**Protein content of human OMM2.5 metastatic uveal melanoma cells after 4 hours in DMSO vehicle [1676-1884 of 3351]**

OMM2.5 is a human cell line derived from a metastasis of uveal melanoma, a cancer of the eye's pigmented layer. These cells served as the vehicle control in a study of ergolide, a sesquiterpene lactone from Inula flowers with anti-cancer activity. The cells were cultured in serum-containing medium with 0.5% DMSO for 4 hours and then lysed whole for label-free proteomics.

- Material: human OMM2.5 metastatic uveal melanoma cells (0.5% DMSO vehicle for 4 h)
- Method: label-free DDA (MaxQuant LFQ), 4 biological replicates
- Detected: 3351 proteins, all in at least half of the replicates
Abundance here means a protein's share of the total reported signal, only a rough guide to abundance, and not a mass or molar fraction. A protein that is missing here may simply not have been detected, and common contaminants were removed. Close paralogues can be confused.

NOP16 (Nucleolar protein 16): 78 ppm; ACIN1 (Apoptotic chromatin condensation inducer in the nucleus): 77 ppm; LUC7L3 (Luc7-like protein 3): 77 ppm; HLTF (Helicase-like transcription factor): 77 ppm; TPX2 (Targeting protein for Xklp2): 77 ppm; NAGA (Alpha-N-acetylgalactosaminidase): 77 ppm, found in 3 of 4; POLR2B (DNA-directed RNA polymerase II subunit RPB2): 77 ppm; MMUT (Methylmalonyl-CoA mutase, mitochondrial): 77 ppm; LEMD2 (LEM domain-containing protein 2): 77 ppm; PITPNA (Phosphatidylinositol transfer protein alpha isoform): 77 ppm; LEO1 (RNA polymerase-associated protein LEO1): 77 ppm; HGS (Hepatocyte growth factor-regulated tyrosine kinase substrate): 77 ppm; GDAP1 (Ganglioside-induced differentiation-associated protein 1): 77 ppm, found in 3 of 4; RAB9A (Ras-related protein Rab-9A): 77 ppm; FUNDC2 (FUN14 domain-containing protein 2): 77 ppm, found in 2 of 4; DDX39A (ATP-dependent RNA helicase DDX39A): 77 ppm; NHLRC2 (NHL repeat-containing protein 2): 76 ppm; WDR36 (WD repeat-containing protein 36): 76 ppm; CREB1/ATF1 (Cyclic AMP-responsive element-binding protein 1): 76 ppm; NDUFV1 (NADH dehydrogenase [ubiquinone] flavoprotein 1, mitochondrial): 76 ppm; POLD1 (DNA polymerase delta catalytic subunit): 76 ppm; LSM6 (U6 snRNA-associated Sm-like protein LSm6): 76 ppm; MRPS23 (Small ribosomal subunit protein mS23): 76 ppm; UNC45A (Protein unc-45 homolog A): 76 ppm; MTAP (S-methyl-5'-thioadenosine phosphorylase): 76 ppm; MME (Neprilysin): 76 ppm.
DDAH1 (N(G),N(G)-dimethylarginine dimethylaminohydrolase 1): 76 ppm; WASL (Actin nucleation-promoting factor WASL): 76 ppm; IDE (Insulin-degrading enzyme): 76 ppm; LUZP1 (Leucine zipper protein 1): 76 ppm; GATAD2B (Transcriptional repressor p66-beta): 76 ppm; CUL1 (Cullin-1): 76 ppm; CLNS1A (Methylosome subunit pICln): 76 ppm; LIG3 (DNA ligase 3): 76 ppm; HTRA2 (Serine protease HTRA2, mitochondrial): 75 ppm; RAB8A (Ras-related protein Rab-8A): 75 ppm; NUDT4B/NUDT4/NUDT11/… (Diphosphoinositol polyphosphate phosphohydrolase NUDT4B): 75 ppm; MRPL47 (Large ribosomal subunit protein uL29m): 75 ppm; XRCC1 (DNA repair protein XRCC1): 75 ppm; RRP1B (Ribosomal RNA processing protein 1 homolog B): 75 ppm; SRRM1 (Serine/arginine repetitive matrix protein 1): 75 ppm; COL11A1 (Collagen alpha-1(XI) chain): 75 ppm; CPM (Carboxypeptidase M): 75 ppm, found in 3 of 4; PCK2 (Phosphoenolpyruvate carboxykinase [GTP], mitochondrial): 74 ppm; NCLN (BOS complex subunit NCLN): 74 ppm; CNOT1 (CCR4-NOT transcription complex subunit 1): 74 ppm; SF1 (Splicing factor 1): 74 ppm; PRKAA1 (5'-AMP-activated protein kinase catalytic subunit alpha-1): 74 ppm; UBA3 (NEDD8-activating enzyme E1 catalytic subunit): 74 ppm; LSM2 (U6 snRNA-associated Sm-like protein LSm2): 74 ppm; DNMT1 (DNA (cytosine-5)-methyltransferase 1): 73 ppm; U2SURP (U2 snRNP-associated SURP motif-containing protein): 73 ppm.
CHORDC1 (Cysteine and histidine-rich domain-containing protein 1): 73 ppm; MRPS30 (Large ribosomal subunit protein mL65): 73 ppm; COLGALT1 (Procollagen galactosyltransferase 1): 73 ppm; NUP205 (Nuclear pore complex protein Nup205): 73 ppm; CHLSN (Protein cholesin): 73 ppm; MRPL23 (Large ribosomal subunit protein uL23m): 73 ppm, found in 3 of 4; AK6 (Adenylate kinase isoenzyme 6): 73 ppm, found in 3 of 4; CPSF2 (Cleavage and polyadenylation specificity factor subunit 2): 73 ppm; PPM1F (Protein phosphatase 1F): 73 ppm; FLNB (Filamin-B): 73 ppm; TXNRD2 (Thioredoxin reductase 2, mitochondrial): 73 ppm; CMSS1 (Protein CMSS1): 73 ppm; RTF1 (RNA polymerase-associated protein RTF1 homolog): 73 ppm; GPS1 (COP9 signalosome complex subunit 1): 72 ppm; CLASP2 (CLIP-associating protein 2): 72 ppm; SUN2 (SUN domain-containing protein 2): 72 ppm; DDX47 (Probable ATP-dependent RNA helicase DDX47): 72 ppm; OS9 (Protein OS-9): 72 ppm; RAD50 (DNA repair protein RAD50): 72 ppm; PDHX (Pyruvate dehydrogenase protein X component, mitochondrial): 72 ppm; PTGES2 (Prostaglandin E synthase 2): 72 ppm; PPP2R5E (Serine/threonine-protein phosphatase 2A 56 kDa regulatory subunit epsilon isoform): 72 ppm; PNPT1 (Polyribonucleotide nucleotidyltransferase 1, mitochondrial): 72 ppm; YBX3 (Y-box-binding protein 3): 72 ppm; UTP15 (U3 small nucleolar RNA-associated protein 15 homolog): 72 ppm; TM9SF3 (Transmembrane 9 superfamily member 3): 72 ppm.
GNA13 (Guanine nucleotide-binding protein subunit alpha-13): 72 ppm; NAA10 (N-alpha-acetyltransferase 10): 71 ppm; CRK (Adapter molecule crk): 71 ppm; METAP2 (Methionine aminopeptidase 2): 71 ppm; MRPS28 (Small ribosomal subunit protein bS1m): 71 ppm; PIP4K2C (Phosphatidylinositol 5-phosphate 4-kinase type-2 gamma): 71 ppm; FAF1 (FAS-associated factor 1): 71 ppm; NUDCD1 (NudC domain-containing protein 1): 71 ppm; MRPS17 (Small ribosomal subunit protein uS17m): 71 ppm; MCMBP (Mini-chromosome maintenance complex-binding protein): 71 ppm; CCAR1 (Cell division cycle and apoptosis regulator protein 1): 71 ppm; POLR2H (DNA-directed RNA polymerases I, II, and III subunit RPABC3): 71 ppm; EIF2B2 (Translation initiation factor eIF2B subunit beta): 71 ppm; CAB39 (Calcium-binding protein 39): 71 ppm; GPAT4 (Glycerol-3-phosphate acyltransferase 4): 71 ppm; MRPL49 (Large ribosomal subunit protein mL49): 71 ppm; HCCS (Holocytochrome c-type synthase): 71 ppm; ARGLU1 (Arginine and glutamate-rich protein 1): 71 ppm; PLCG1 (1-phosphatidylinositol 4,5-bisphosphate phosphodiesterase gamma-1): 71 ppm; SPIN1/SPIN3 (Spindlin-1): 71 ppm; IPO4 (Importin-4): 71 ppm; C5orf22 (UPF0489 protein C5orf22): 70 ppm; CCDC86 (Coiled-coil domain-containing protein 86): 70 ppm; MACROD1 (ADP-ribose glycohydrolase MACROD1): 70 ppm, found in 3 of 4; APOOL (MICOS complex subunit MIC27): 70 ppm; NDUFV2 (NADH dehydrogenase [ubiquinone] flavoprotein 2, mitochondrial): 70 ppm.
PPFIA1 (Liprin-alpha-1): 70 ppm; DDX54 (ATP-dependent RNA helicase DDX54): 70 ppm; PRKAB1 (5'-AMP-activated protein kinase subunit beta-1): 70 ppm, found in 3 of 4; RIMOC1 (RAB7A-interacting MON1-CCZ1 complex subunit 1): 70 ppm; CCDC88A (Girdin): 70 ppm; SEC11A (Signal peptidase complex catalytic subunit SEC11A): 70 ppm; NMD3 (60S ribosomal export protein NMD3): 70 ppm; GTPBP1 (GTP-binding protein 1): 70 ppm; DDRGK1 (DDRGK domain-containing protein 1): 70 ppm; EIF2B5 (Translation initiation factor eIF2B subunit epsilon): 70 ppm; ATP13A1 (Endoplasmic reticulum transmembrane helix translocase): 70 ppm; SMNDC1 (Survival of motor neuron-related-splicing factor 30): 70 ppm; TP53BP1 (TP53-binding protein 1): 70 ppm; ETHE1 (Persulfide dioxygenase ETHE1, mitochondrial): 70 ppm; GNAS (Guanine nucleotide-binding protein G(s) subunit alpha isoforms short): 70 ppm; CMTR1 (Cap-specific mRNA (nucleoside-2'-O-)-methyltransferase 1): 70 ppm; PFKL (ATP-dependent 6-phosphofructokinase, liver type): 70 ppm; NENF (Neudesin): 70 ppm; HUWE1 (E3 ubiquitin-protein ligase HUWE1): 69 ppm; STX12 (Syntaxin-12): 69 ppm; SNRPF (Small nuclear ribonucleoprotein F): 69 ppm; P2RX7 (P2X purinoceptor 7): 69 ppm; CSK (Tyrosine-protein kinase CSK): 69 ppm; BYSL (Bystin): 69 ppm; SUPT6H (Transcription elongation factor SPT6): 69 ppm; TBL2 (Transducin beta-like protein 2): 69 ppm.
CBX4 (E3 SUMO-protein ligase CBX4): 69 ppm, found in 2 of 4; RBM28 (RNA-binding protein 28): 69 ppm; PRRC2C (Protein PRRC2C): 69 ppm; DR1 (Protein Dr1): 68 ppm; NUDT21 (Cleavage and polyadenylation specificity factor subunit 5): 68 ppm; MPHOSPH10 (U3 small nucleolar ribonucleoprotein protein MPP10): 68 ppm; ABHD12 (Lysophosphatidylserine lipase ABHD12): 68 ppm; TRPV2 (Transient receptor potential cation channel subfamily V member 2): 68 ppm; PCYT1A (Choline-phosphate cytidylyltransferase A): 68 ppm; MRPS31 (Small ribosomal subunit protein mS31): 68 ppm; POP1 (Ribonucleases P/MRP protein subunit POP1): 68 ppm; PCYOX1 (Prenylcysteine oxidase 1): 68 ppm; TSNAX (Translin-associated protein X): 68 ppm; ABHD10 (Palmitoyl-protein thioesterase ABHD10, mitochondrial): 68 ppm; TRIM25 (E3 ubiquitin/ISG15 ligase TRIM25): 68 ppm; SYAP1 (Synapse-associated protein 1): 68 ppm; TPRKB (EKC/KEOPS complex subunit TPRKB): 68 ppm; RAP1GDS1 (Rap1 GTPase-GDP dissociation stimulator 1): 67 ppm; ARL2 (ADP-ribosylation factor-like protein 2): 67 ppm; EIF4G2 (Eukaryotic translation initiation factor 4 gamma 2): 67 ppm; MRPL45 (Large ribosomal subunit protein mL45): 67 ppm; TMEM43 (Transmembrane protein 43): 67 ppm; DAZAP1 (DAZ-associated protein 1): 67 ppm; PPIL4 (Peptidyl-prolyl cis-trans isomerase-like 4): 67 ppm; RBM10 (RNA-binding protein 10): 67 ppm; SEC63 (Translocation protein SEC63 homolog): 67 ppm.
STK3 (Serine/threonine-protein kinase 3): 67 ppm; SLC35B2 (Adenosine 3'-phospho 5'-phosphosulfate transporter 1): 67 ppm; MRPL44 (Large ribosomal subunit protein mL44): 67 ppm; PAK1IP1 (p21-activated protein kinase-interacting protein 1): 67 ppm; RANGRF (Ran guanine nucleotide release factor): 67 ppm; MRPL15 (Large ribosomal subunit protein uL15m): 67 ppm; PURB (Transcriptional regulator protein Pur-beta): 67 ppm; DAB2 (Disabled homolog 2): 66 ppm; WASHC4 (WASH complex subunit 4): 66 ppm; RMDN1 (Regulator of microtubule dynamics protein 1): 66 ppm; SH3GL1 (Endophilin-A2): 66 ppm; LANCL1 (Glutathione S-transferase LANCL1): 66 ppm; NOP14 (Nucleolar protein 14): 66 ppm; RFC2 (Replication factor C subunit 2): 66 ppm; KGD4 (Alpha-ketoglutarate dehydrogenase component 4): 66 ppm, found in 3 of 4; SDAD1 (Protein SDA1 homolog): 66 ppm; SLC25A24 (Mitochondrial adenyl nucleotide antiporter SLC25A24): 66 ppm; ZMPSTE24 (CAAX prenyl protease 1 homolog): 66 ppm; POMP (Proteasome maturation protein): 66 ppm; EXOC8 (Exocyst complex component 8): 66 ppm; SH3PXD2B (SH3 and PX domain-containing protein 2B): 66 ppm; WDR75 (WD repeat-containing protein 75): 66 ppm, found in 3 of 4; ACADS (Short-chain specific acyl-CoA dehydrogenase, mitochondrial): 66 ppm; MYCBP (c-Myc-binding protein): 66 ppm; ZFR (Zinc finger RNA-binding protein): 66 ppm; ECHDC1 (Ethylmalonyl-CoA decarboxylase): 66 ppm.
WDHD1 (WD repeat and HMG-box DNA-binding protein 1): 66 ppm; NDUFB5 (NADH dehydrogenase [ubiquinone] 1 beta subcomplex subunit 5, mitochondrial): 65 ppm; PDE4D (3',5'-cyclic-AMP phosphodiesterase 4D): 65 ppm; MBNL1/MBNL2 (Muscleblind-like protein 1): 65 ppm; WBP11 (WW domain-binding protein 11): 65 ppm; COPS6 (COP9 signalosome complex subunit 6): 65 ppm; USP39 (Ubiquitin carboxyl-terminal hydrolase 39): 65 ppm; RPF2 (Ribosome production factor 2 homolog): 65 ppm; CCDC90B (Coiled-coil domain-containing protein 90B, mitochondrial): 65 ppm; CDK5RAP3 (CDK5 regulatory subunit-associated protein 3): 65 ppm; MRPS2 (Small ribosomal subunit protein uS2m): 65 ppm; MRPL46 (Large ribosomal subunit protein mL46): 65 ppm; CLPX (ATP-dependent clpX-like chaperone, mitochondrial): 65 ppm; CA14 (Carbonic anhydrase 14): 65 ppm, found in 3 of 4; HMGCR (3-hydroxy-3-methylglutaryl-coenzyme A reductase): 65 ppm; SEPHS1 (Selenide, water dikinase 1): 65 ppm; RRP8 (Ribosomal RNA-processing protein 8): 65 ppm; HMOX1 (Heme oxygenase 1): 65 ppm; WRNIP1 (ATPase WRNIP1): 65 ppm; DCT (L-dopachrome tautomerase): 65 ppm; COMMD3-BMI1 (Polycomb complex protein BMI-1): 65 ppm; WDR3 (WD repeat-containing protein 3): 65 ppm; SH3GLB2 (Endophilin-B2): 65 ppm; LSM14B (Protein LSM14 homolog B): 65 ppm; OGT (UDP-N-acetylglucosamine--peptide N-acetylglucosaminyltransferase 110 kDa subunit): 65 ppm; NPTN (Neuroplastin): 65 ppm.
NRAS/HRAS (GTPase NRas): 65 ppm.